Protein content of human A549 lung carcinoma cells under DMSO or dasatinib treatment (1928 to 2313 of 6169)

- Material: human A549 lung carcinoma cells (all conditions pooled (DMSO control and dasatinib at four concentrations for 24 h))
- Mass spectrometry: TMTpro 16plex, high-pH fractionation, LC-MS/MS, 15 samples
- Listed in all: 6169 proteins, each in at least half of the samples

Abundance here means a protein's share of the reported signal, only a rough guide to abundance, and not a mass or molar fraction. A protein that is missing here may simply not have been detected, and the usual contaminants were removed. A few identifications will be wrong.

| Gene | Name | Amount (ppm) |
| --- | --- | --- |
| SH3GL1 | Endophilin-A2 | 88 |
| CPSF1 | Cleavage and polyadenylation specificity factor subunit 1 | 88 |
| SH3GLB1 | Endophilin-B1 | 88 |
| PAIP1 | Polyadenylate-binding protein-interacting protein 1 | 88 |
| MBOAT7 | Membrane-bound acylglycerophosphatidylinositol O-acyltransferase MBOAT7 | 88 |
| ATP5MG | ATP synthase F(0) complex subunit g, mitochondrial | 88 |
| AARSD1 | Alanyl-tRNA editing protein Aarsd1 | 87 |
| BANF1 | Barrier-to-autointegration factor | 87 |
| CTSA | Lysosomal protective protein | 87 |
| MYO6 | Unconventional myosin-VI | 87 |
| COPS6 | COP9 signalosome complex subunit 6 | 87 |
| CD2BP2 | CD2 antigen cytoplasmic tail-binding protein 2 | 87 |
| RELA | Transcription factor p65 | 87 |
| HSD17B11 | Estradiol 17-beta-dehydrogenase 11 | 87 |
| DFFA | DNA fragmentation factor subunit alpha | 87 |
| ATP6V1G1 | V-type proton ATPase subunit G 1 | 87 |
| NIPBL | Nipped-B-like protein | 87 |
| NDUFA12 | NADH dehydrogenase [ubiquinone] 1 alpha subcomplex subunit 12 | 87 |
| PPIG | Peptidyl-prolyl cis-trans isomerase G | 87 |
| ERMP1 | Endoplasmic reticulum metallopeptidase 1 | 87 |
| PIGT | GPI-anchor transamidase component PIGT | 87 |
| STK4 | Serine/threonine-protein kinase 4 | 87 |
| PARPBP | PCNA-interacting partner | 86 |
| CCDC22 | Coiled-coil domain-containing protein 22 | 86 |
| ATRX | Transcriptional regulator ATRX | 86 |
| UBAP2 | Ubiquitin-associated protein 2 | 86 |
| ARF4 | ADP-ribosylation factor 4 | 86 |
| CD9 | CD9 antigen | 86 |
| GBA1 | Lysosomal acid glucosylceramidase | 86 |
| MYO5A | Unconventional myosin-Va | 86 |
| ATE1 | Arginyl-tRNA--protein transferase 1 | 86 |
| ERCC6L | DNA excision repair protein ERCC-6-like | 86 |
| ALCAM | CD166 antigen | 86 |
| RIC8A | Chaperone Ric-8A | 86 |
| NDUFS3 | NADH dehydrogenase [ubiquinone] iron-sulfur protein 3, mitochondrial | 85 |
| TAX1BP3 | Tax1-binding protein 3 | 85 |
| LSG1 | Large subunit GTPase 1 homolog | 85 |
| GEMIN4 | Gem-associated protein 4 | 85 |
| DDX41 | Probable ATP-dependent RNA helicase DDX41 | 85 |
| ABHD14B | Putative protein-lysine deacylase ABHD14B | 85 |
| AATF | Protein AATF | 85 |
| RAD21 | Double-strand-break repair protein rad21 homolog | 85 |
| SEC22B | Vesicle-trafficking protein SEC22b | 85 |
| NIP7 | 60S ribosome subunit biogenesis protein NIP7 homolog | 85 |
| ALDH5A1 | Succinate-semialdehyde dehydrogenase, mitochondrial | 85 |
| CASP8 | Caspase-8 | 85 |
| MRPL58 | Large ribosomal subunit protein mL62 | 85 |
| RRP7A | Ribosomal RNA-processing protein 7 homolog A | 84 |
| RBBP9 | Serine hydrolase RBBP9 | 84 |
| TMX2 | Thioredoxin-related transmembrane protein 2 | 84 |
| LAS1L | Ribosomal biogenesis protein LAS1L | 84 |
| PPP1R10 | Serine/threonine-protein phosphatase 1 regulatory subunit 10 | 84 |
| PARN | Poly(A)-specific ribonuclease PARN | 84 |
| FN1 | Fibronectin | 84 |
| PTPN23 | Tyrosine-protein phosphatase non-receptor type 23 | 84 |
| WASH3P/WASH2P/WASH4P | Putative WAS protein family homolog 3 | 84 |
| SLFN5 | Schlafen family member 5 | 84 |
| ADAM17 | Disintegrin and metalloproteinase domain-containing protein 17 | 84 |
| SH3PXD2B | SH3 and PX domain-containing protein 2B | 84 |
| NCOR2 | Nuclear receptor corepressor 2 | 84 |
| HEXIM1 | Protein HEXIM1 | 84 |
| CAV1 | Caveolin-1 | 84 |
| POLR2E | DNA-directed RNA polymerases I, II, and III subunit RPABC1 | 84 |
| PDS5B | Sister chromatid cohesion protein PDS5 homolog B | 84 |
| FARP2 | FERM, ARHGEF and pleckstrin domain-containing protein 2 | 84 |
| RPRD1B | Regulation of nuclear pre-mRNA domain-containing protein 1B | 84 |
| DIMT1 | Dimethyladenosine transferase | 84 |
| ABI1 | Abl interactor 1 | 84 |
| CBFB | Core-binding factor subunit beta | 84 |
| STAMBP | STAM-binding protein | 84 |
| NFKB1 | Nuclear factor NF-kappa-B p105 subunit | 83 |
| TMTC3 | Protein O-mannosyl-transferase TMTC3 | 83 |
| CAMK2G | Calcium/calmodulin-dependent protein kinase type II subunit gamma | 83 |
| MTCL1 | Microtubule cross-linking factor 1 | 83 |
| ZCCHC8 | Zinc finger CCHC domain-containing protein 8 | 83 |
| ALKBH5 | RNA demethylase ALKBH5 | 83 |
| CPSF3 | Cleavage and polyadenylation specificity factor subunit 3 | 83 |
| ANKLE2 | Ankyrin repeat and LEM domain-containing protein 2 | 83 |
| ELP1 | Elongator complex protein 1 | 83 |
| ITPR3 | Inositol 1,4,5-trisphosphate-gated calcium channel ITPR3 | 83 |
| ENO3 | Beta-enolase | 83 |
| SKIC3 | Superkiller complex protein 3 | 83 |
| PLXNA1 | Plexin-A1 | 83 |
| EMC8 | ER membrane protein complex subunit 8 | 82 |
| ACTL6A | Actin-like protein 6A | 82 |
| HSPG2 | Basement membrane-specific heparan sulfate proteoglycan core protein | 82 |
| NHERF2 | Na(+)/H(+) exchange regulatory cofactor NHE-RF2 | 82 |
| TATDN1 | Deoxyribonuclease TATDN1 | 82 |
| ELP3 | Elongator complex protein 3 | 82 |
| NDRG1 | Protein NDRG1 | 82 |
| NME4 | Nucleoside diphosphate kinase, mitochondrial | 82 |
| TXLNG | Gamma-taxilin | 81 |
| STAU1 | Double-stranded RNA-binding protein Staufen homolog 1 | 81 |
| GLA | Alpha-galactosidase A | 81 |
| PYCARD | Apoptosis-associated speck-like protein containing a CARD | 81 |
| NDUFAF2 | NADH dehydrogenase [ubiquinone] 1 alpha subcomplex assembly factor 2 | 81 |
| KIF11 | Kinesin-like protein KIF11 | 81 |
| ADAM9 | Disintegrin and metalloproteinase domain-containing protein 9 | 81 |
| YKT6 | Synaptobrevin homolog YKT6 | 81 |
| IFT27 | Intraflagellar transport protein 27 homolog | 81 |
| ZNF185 | Zinc finger protein 185 | 81 |
| IMP4 | U3 small nucleolar ribonucleoprotein protein IMP4 | 81 |
| MMAB | Corrinoid adenosyltransferase MMAB | 81 |
| MRPS12 | Small ribosomal subunit protein uS12m | 81 |
| TST | Thiosulfate sulfurtransferase | 81 |
| STX4 | Syntaxin-4 | 81 |
| MRPL47 | Large ribosomal subunit protein uL29m | 81 |
| QDPR | Dihydropteridine reductase | 80 |
| ACBD5 | Acyl-CoA-binding domain-containing protein 5 | 80 |
| FKBP2 | Peptidyl-prolyl cis-trans isomerase FKBP2 | 80 |
| GNA13 | Guanine nucleotide-binding protein subunit alpha-13 | 80 |
| MRPS15 | Small ribosomal subunit protein uS15m | 80 |
| RRP9 | U3 small nucleolar RNA-interacting protein 2 | 80 |
| CISD1 | CDGSH iron-sulfur domain-containing protein 1 | 80 |
| CCDC137 | Coiled-coil domain-containing protein 137 | 80 |
| PLAA | Phospholipase A-2-activating protein | 80 |
| UBE2O | (E3-independent) E2 ubiquitin-conjugating enzyme | 80 |
| RETSAT | All-trans-retinol 13,14-reductase | 80 |
| SEC24B | Protein transport protein Sec24B | 80 |
| GTF2F2 | General transcription factor IIF subunit 2 | 79 |
| STAM | Signal transducing adapter molecule 1 | 79 |
| RRAS | Ras-related protein R-Ras | 79 |
| MRM3 | rRNA methyltransferase 3, mitochondrial | 79 |
| FTO | Alpha-ketoglutarate-dependent dioxygenase FTO | 79 |
| NDUFA7 | NADH dehydrogenase [ubiquinone] 1 alpha subcomplex subunit 7 | 79 |
| BAG3 | BAG family molecular chaperone regulator 3 | 79 |
| EXOSC4 | Exosome complex component RRP41 | 79 |
| NOP53 | Ribosome biogenesis protein NOP53 | 79 |
| RBM27 | RNA-binding protein 27 | 79 |
| MRPL44 | Large ribosomal subunit protein mL44 | 79 |
| EXOSC7 | Exosome complex component RRP42 | 79 |
| COX6A1 | Cytochrome c oxidase subunit 6A1, mitochondrial | 79 |
| ZPR1 | Zinc finger protein ZPR1 | 79 |
| CD46 | Membrane cofactor protein | 79 |
| DYNLRB1/DYNLRB2 | Dynein light chain roadblock-type 1 | 78 |
| MRPL46 | Large ribosomal subunit protein mL46 | 78 |
| HLA-A | HLA class I histocompatibility antigen, A alpha chain | 78 |
| AKAP9 | A-kinase anchor protein 9 | 78 |
| EML2 | Echinoderm microtubule-associated protein-like 2 | 78 |
| YY1 | Transcriptional repressor protein YY1 | 78 |
| TMA7 | Translation machinery-associated protein 7 | 78 |
| GNL2 | Nucleolar GTP-binding protein 2 | 78 |
| SRSF11 | Serine/arginine-rich splicing factor 11 | 78 |
| ZFPL1 | Zinc finger protein-like 1 | 78 |
| PFDN6 | Prefoldin subunit 6 | 78 |
| CLU | Clusterin | 78 |
| SF3A2 | Splicing factor 3A subunit 2 | 78 |
| RAB34 | Ras-related protein Rab-34 | 78 |
| PITPNB | Phosphatidylinositol transfer protein beta isoform | 78 |
| DYNC1LI1 | Cytoplasmic dynein 1 light intermediate chain 1 | 77 |
| AKAP17A | A-kinase anchor protein 17A | 77 |
| ARHGEF7 | Rho guanine nucleotide exchange factor 7 | 77 |
| ARPC5L | Actin-related protein 2/3 complex subunit 5-like protein | 77 |
| YTHDC1 | YTH domain-containing protein 1 | 77 |
| UBE2R2 | Ubiquitin-conjugating enzyme E2 R2 | 77 |
| IRF3 | Interferon regulatory factor 3 | 77 |
| TLN2 | Talin-2 | 77 |
| PIN4 | Peptidyl-prolyl cis-trans isomerase NIMA-interacting 4 | 77 |
| MAP2K3 | Dual specificity mitogen-activated protein kinase kinase 3 | 77 |
| LIMCH1 | LIM and calponin homology domains-containing protein 1 | 77 |
| NOL10 | Nucleolar protein 10 | 77 |
| EIF1/EIF1B | Eukaryotic translation initiation factor 1 | 77 |
| MRPL37 | Large ribosomal subunit protein mL37 | 77 |
| CHMP5 | Charged multivesicular body protein 5 | 77 |
| CBX8 | Chromobox protein homolog 8 | 77 |
| CHMP4A | Charged multivesicular body protein 4a | 77 |
| DHCR24 | Delta(24)-sterol reductase | 76 |
| EIF2B1 | Translation initiation factor eIF2B subunit alpha | 76 |
| PTK2 | Focal adhesion kinase 1 | 76 |
| UBE2Q1 | Ubiquitin-conjugating enzyme E2 Q1 | 76 |
| DNAJC11 | DnaJ homolog subfamily C member 11 | 76 |
| THUMPD3 | tRNA (guanine(6)-N(2))-methyltransferase THUMP3 | 76 |
| ATP13A1 | Endoplasmic reticulum transmembrane helix translocase | 76 |
| SYMPK | Symplekin | 76 |
| SLC25A22 | Mitochondrial glutamate carrier 1 | 76 |
| WDFY1 | WD repeat and FYVE domain-containing protein 1 | 76 |
| CFDP1 | Craniofacial development protein 1 | 76 |
| NTPCR | Cancer-related nucleoside-triphosphatase | 76 |
| WDR77 | Methylosome protein WDR77 | 76 |
| RPLP2 | Large ribosomal subunit protein P2 | 76 |
| RALA | Ras-related protein Ral-A | 75 |
| THOC5 | THO complex subunit 5 | 75 |
| MAPRE2 | Microtubule-associated protein RP/EB family member 2 | 75 |
| UBR5 | E3 ubiquitin-protein ligase UBR5 | 75 |
| RTN1 | Reticulon-1 | 75 |
| LEMD3 | Inner nuclear membrane protein Man1 | 75 |
| SRPRB | Signal recognition particle receptor subunit beta | 75 |
| RBBP6 | E3 ubiquitin-protein ligase RBBP6 | 75 |
| DNAJC13 | DnaJ homolog subfamily C member 13 | 75 |
| CAVIN3 | Caveolae-associated protein 3 | 75 |
| CUL5 | Cullin-5 | 75 |
| SNRPE | Small nuclear ribonucleoprotein E | 75 |
| COASY | Bifunctional coenzyme A synthase | 75 |
| NCSTN | Nicastrin | 75 |
| RBM22 | Pre-mRNA-splicing factor RBM22 | 75 |
| RBMS2 | RNA-binding motif, single-stranded-interacting protein 2 | 75 |
| ADNP | Activity-dependent neuroprotector homeobox protein | 74 |
| TRNT1 | CCA tRNA nucleotidyltransferase 1, mitochondrial | 74 |
| PDXDC1 | Pyridoxal-dependent decarboxylase domain-containing protein 1 | 74 |
| PCYT1A | Choline-phosphate cytidylyltransferase A | 74 |
| POFUT1 | GDP-fucose protein O-fucosyltransferase 1 | 74 |
| LRRC40 | Leucine-rich repeat-containing protein 40 | 74 |
| PATL1 | Protein PAT1 homolog 1 | 74 |
| NHLRC2 | NHL repeat-containing protein 2 | 74 |
| S100A16 | Protein S100-A16 | 74 |
| XPO5 | Exportin-5 | 74 |
| CSK | Tyrosine-protein kinase CSK | 74 |
| STAG2 | Cohesin subunit SA-2 | 74 |
| PHF6 | PHD finger protein 6 | 74 |
| KANK2 | KN motif and ankyrin repeat domain-containing protein 2 | 74 |
| TUBGCP2 | Gamma-tubulin complex component 2 | 74 |
| AQR | RNA helicase aquarius | 74 |
| TMED2 | Transmembrane emp24 domain-containing protein 2 | 74 |
| NUDT9 | ADP-ribose pyrophosphatase, mitochondrial | 74 |
| H1-5 | Histone H1.5 | 73 |
| CYB5R1 | NADH-cytochrome b5 reductase 1 | 73 |
| COX20 | Cytochrome c oxidase assembly protein COX20, mitochondrial | 73 |
| SMC6 | Structural maintenance of chromosomes protein 6 | 73 |
| GAPVD1 | GTPase-activating protein and VPS9 domain-containing protein 1 | 73 |
| RAB5B | Ras-related protein Rab-5B | 73 |
| BIRC6 | Dual E2 ubiquitin-conjugating enzyme/E3 ubiquitin-protein ligase BIRC6 | 73 |
| GAR1 | H/ACA ribonucleoprotein complex subunit 1 | 73 |
| MTIF2 | Translation initiation factor IF-2, mitochondrial | 73 |
| IKBKG | NF-kappa-B essential modulator | 73 |
| PDCD10 | Programmed cell death protein 10 | 73 |
| CYP51A1 | Lanosterol 14-alpha demethylase | 73 |
| NRP1 | Neuropilin-1 | 73 |
| NUBP1 | Cytosolic Fe-S cluster assembly factor NUBP1 | 73 |
| ARID1A | AT-rich interactive domain-containing protein 1A | 73 |
| ZC3H14 | Zinc finger CCCH domain-containing protein 14 | 73 |
| PTPN12 | Tyrosine-protein phosphatase non-receptor type 12 | 73 |
| EXOC5 | Exocyst complex component 5 | 73 |
| EHHADH | Peroxisomal bifunctional enzyme | 72 |
| NIFK | MKI67 FHA domain-interacting nucleolar phosphoprotein | 72 |
| MGST3 | Glutathione S-transferase 3, mitochondrial | 72 |
| MRPS7 | Small ribosomal subunit protein uS7m | 72 |
| HMBS | Porphobilinogen deaminase | 72 |
| MTX2 | Metaxin-2 | 72 |
| RAB39A | Ras-related protein Rab-39A | 72 |
| MPHOSPH10 | U3 small nucleolar ribonucleoprotein protein MPP10 | 72 |
| ANLN | Anillin | 72 |
| CAP2 | Adenylyl cyclase-associated protein 2 | 72 |
| TXNDC9 | Thioredoxin domain-containing protein 9 | 71 |
| ZMYND8 | MYND-type zinc finger-containing chromatin reader ZMYND8 | 71 |
| ABCC3 | ATP-binding cassette sub-family C member 3 | 71 |
| DOCK7 | Dedicator of cytokinesis protein 7 | 71 |
| SLC25A10 | Mitochondrial dicarboxylate carrier | 71 |
| REXO2 | Oligoribonuclease, mitochondrial | 71 |
| BPNT1 | 3'(2'),5'-bisphosphate nucleotidase 1 | 71 |
| DTD1 | D-aminoacyl-tRNA deacylase 1 | 71 |
| MED14 | Mediator of RNA polymerase II transcription subunit 14 | 71 |
| GSK3B | Glycogen synthase kinase-3 beta | 71 |
| PLS1 | Plastin-1 | 71 |
| BRD4 | Bromodomain-containing protein 4 | 71 |
| MID1 | E3 ubiquitin-protein ligase Midline-1 | 71 |
| ADA | Adenosine deaminase | 71 |
| HIBCH | 3-hydroxyisobutyryl-CoA hydrolase, mitochondrial | 71 |
| IRGQ | Immunity-related GTPase family Q protein | 71 |
| CHMP2A | Charged multivesicular body protein 2a | 71 |
| ARL8A | ADP-ribosylation factor-like protein 8A | 70 |
| DNAJC10 | DnaJ homolog subfamily C member 10 | 70 |
| NUP58 | Nucleoporin p58/p45 | 70 |
| TBC1D5 | TBC1 domain family member 5 | 70 |
| SAR1B | Small COPII coat GTPase SAR1B | 70 |
| CARMIL1 | F-actin-uncapping protein LRRC16A | 70 |
| SMARCC1 | SWI/SNF complex subunit SMARCC1 | 70 |
| LEO1 | RNA polymerase-associated protein LEO1 | 70 |
| MYDGF | Myeloid-derived growth factor | 70 |
| AP1S1 | AP-1 complex subunit sigma-1A | 70 |
| NIPSNAP3A | Protein NipSnap homolog 3A | 70 |
| ZC3H11A/ZC3H11B | Zinc finger CCCH domain-containing protein 11A | 70 |
| CTNNB1 | Catenin beta-1 | 69 |
| HARS2 | Histidine--tRNA ligase, mitochondrial | 69 |
| IFT74 | Intraflagellar transport protein 74 homolog | 69 |
| WIPF2 | WAS/WASL-interacting protein family member 2 | 69 |
| NUP188 | Nucleoporin NUP188 | 69 |
| CDK11B/CDK11A | Cyclin-dependent kinase 11B | 69 |
| RTF2 | Replication termination factor 2 | 69 |
| DHX57 | Putative ATP-dependent RNA helicase DHX57 | 69 |
| ARRB2 | Beta-arrestin-2 | 69 |
| EPS15L1 | Epidermal growth factor receptor substrate 15-like 1 | 69 |
| BUD23 | 18S rRNA (guanine-N(7))-methyltransferase | 69 |
| PON2 | Serum paraoxonase/arylesterase 2 | 69 |
| MRPL4 | Large ribosomal subunit protein uL4m | 69 |
| SYNJ2BP | Synaptojanin-2-binding protein | 68 |
| CARM1 | Histone-arginine methyltransferase CARM1 | 68 |
| MRPL20 | Large ribosomal subunit protein bL20m | 68 |
| PSME4 | Proteasome activator complex subunit 4 | 68 |
| MAP7D3 | MAP7 domain-containing protein 3 | 68 |
| NPM3 | Nucleoplasmin-3 | 68 |
| ROCK1 | Rho-associated protein kinase 1 | 68 |
| CWC27 | Spliceosome-associated protein CWC27 homolog | 68 |
| TXNRD2 | Thioredoxin reductase 2, mitochondrial | 68 |
| PPCS | Phosphopantothenate--cysteine ligase | 68 |
| NEURL4 | Neuralized-like protein 4 | 68 |
| RNPS1 | RNA-binding protein with serine-rich domain 1 | 68 |
| CUL2 | Cullin-2 | 68 |
| COA7 | Cytochrome c oxidase assembly factor 7 | 67 |
| AIFM2 | Ferroptosis suppressor protein 1 | 67 |
| MRPL51 | Large ribosomal subunit protein mL51 | 67 |
| HEXA | Beta-hexosaminidase subunit alpha | 67 |
| GTPBP10 | GTP-binding protein 10 | 67 |
| CENPV | Centromere protein V | 67 |
| CLPTM1 | Putative lipid scramblase CLPTM1 | 67 |
| MRPS18B | Small ribosomal subunit protein mS40 | 67 |
| DRG2 | Developmentally-regulated GTP-binding protein 2 | 67 |
| MRPL43 | Large ribosomal subunit protein mL43 | 67 |
| FXR2 | RNA-binding protein FXR2 | 67 |
| RBM8A | RNA-binding protein 8A | 67 |
| MFAP1 | Microfibrillar-associated protein 1 | 67 |
| H1-0 | Histone H1.0 | 67 |
| ATAD1 | Outer mitochondrial transmembrane helix translocase | 67 |
| AGPAT5 | 1-acyl-sn-glycerol-3-phosphate acyltransferase epsilon | 67 |
| PYCR3 | Pyrroline-5-carboxylate reductase 3 | 67 |
| MYEF2 | Myelin expression factor 2 | 67 |
| PDZD11 | PDZ domain-containing protein 11 | 67 |
| SNRPB2 | U2 small nuclear ribonucleoprotein B'' | 67 |
| MICU1 | Calcium uptake protein 1, mitochondrial | 67 |
| SYNGR2 | Synaptogyrin-2 | 67 |
| PYM1 | Partner of Y14 and mago | 67 |
| LUC7L | Putative RNA-binding protein Luc7-like 1 | 67 |
| MICALL2 | MICAL-like protein 2 | 67 |
| PPIL4 | Peptidyl-prolyl cis-trans isomerase-like 4 | 66 |
| MRM1 | rRNA methyltransferase 1, mitochondrial | 66 |
| NQO2 | Ribosyldihydronicotinamide dehydrogenase [quinone] | 66 |
| PLXNB2 | Plexin-B2 | 66 |
| EXOC4 | Exocyst complex component 4 | 66 |
| BRCC3 | Lys-63-specific deubiquitinase BRCC36 | 66 |
| NUBP2 | Cytosolic Fe-S cluster assembly factor NUBP2 | 66 |
| CWC15 | Spliceosome-associated protein CWC15 homolog | 66 |
| EEF1A2 | Elongation factor 1-alpha 2 | 66 |
| PUDP | Pseudouridine-5'-phosphatase | 66 |
| OPTN | Optineurin | 66 |
| PPL | Periplakin | 66 |
| CDK2AP1/CDK2AP2 | Cyclin-dependent kinase 2-associated protein 1 | 66 |
| RTF1 | RNA polymerase-associated protein RTF1 homolog | 66 |
| BRD2 | Bromodomain-containing protein 2 | 66 |
| MIX23 | Protein MIX23 | 66 |
| SMAP1 | Stromal membrane-associated protein 1 | 66 |
| RFC1 | Replication factor C subunit 1 | 65 |
| GATAD2A | Transcriptional repressor p66-alpha | 65 |
| GNPDA1 | Glucosamine-6-phosphate deaminase 1 | 65 |
| EIF2D | Eukaryotic translation initiation factor 2D | 65 |
| SCCPDH | Saccharopine dehydrogenase-like oxidoreductase | 65 |
| NBN | Nibrin | 65 |
| ATP6V0D1 | V-type proton ATPase subunit d 1 | 65 |
| NUP54 | Nucleoporin p54 | 65 |
| NOL9 | Polynucleotide 5'-hydroxyl-kinase NOL9 | 65 |
| SURF4 | Surfeit locus protein 4 | 65 |
| NOP9 | Nucleolar protein 9 | 65 |
| GLB1 | Beta-galactosidase | 65 |
| EIF2B3 | Translation initiation factor eIF2B subunit gamma | 65 |
| WASL | Actin nucleation-promoting factor WASL | 65 |
| DUS2 | tRNA-dihydrouridine(20) synthase [NAD(P)+]-like | 65 |
| KIF4A | Chromosome-associated kinesin KIF4A | 65 |
| NOSIP | Nitric oxide synthase-interacting protein | 65 |
| WDR55 | WD repeat-containing protein 55 | 65 |
| MTX1 | Metaxin-1 | 65 |
| SPAST | Spastin | 65 |
| RNF20 | E3 ubiquitin-protein ligase BRE1A | 65 |
| RABGAP1 | Rab GTPase-activating protein 1 | 65 |
| MACROH2A2 | Core histone macro-H2A.2 | 65 |
| SMG1 | Serine/threonine-protein kinase SMG1 | 64 |
| HOOK3 | Protein Hook homolog 3 | 64 |
| MRC2 | C-type mannose receptor 2 | 64 |
| CSTF1 | Cleavage stimulation factor subunit 1 | 64 |
| CEP170 | Centrosomal protein of 170 kDa | 64 |
| ORC4 | Origin recognition complex subunit 4 | 64 |
| MPI | Mannose-6-phosphate isomerase | 64 |
| GALE | UDP-glucose 4-epimerase | 64 |
| TPP1 | Tripeptidyl-peptidase 1 | 64 |
| NEK9 | Serine/threonine-protein kinase Nek9 | 64 |
| DCTPP1 | dCTP pyrophosphatase 1 | 64 |
| RPL22L1 | Ribosomal protein eL22-like | 64 |
| RNMT | mRNA cap guanine-N(7) methyltransferase | 64 |
| CTCF | Transcriptional repressor CTCF | 64 |
| SPINT2 | Kunitz-type protease inhibitor 2 | 64 |
| CCN1 | CCN family member 1 | 64 |
| ATP6V1H | V-type proton ATPase subunit H | 64 |
| UBE3C | Ubiquitin-protein ligase E3C | 64 |
| DHX16 | Pre-mRNA-splicing factor ATP-dependent RNA helicase DHX16 | 63 |
| DCBLD2 | Discoidin, CUB and LCCL domain-containing protein 2 | 63 |
| UBE2A | Ubiquitin-conjugating enzyme E2 A | 63 |
| MTUS1 | Microtubule-associated tumor suppressor 1 | 63 |
| HGH1 | Protein HGH1 homolog | 63 |
| MRPS30 | Large ribosomal subunit protein mL65 | 63 |